Danio rerio Glycine cleavage system H protein (gcsha)

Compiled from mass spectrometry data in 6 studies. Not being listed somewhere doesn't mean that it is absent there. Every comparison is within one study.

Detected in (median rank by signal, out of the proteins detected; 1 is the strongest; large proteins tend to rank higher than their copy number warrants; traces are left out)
• PAC2 cells  #1300 of 6400 (1 study)
• liver  #1600 of 5200 (1 study)
• testis  #760 of 1100 (1 study)
• ventricle  #1800 of 5000 (1 study)
• sperm  #2000 of 4700 (1 study)
• atrium  #2400 of 5300 (1 study)
• larva  #3800 of 6000 (1 study)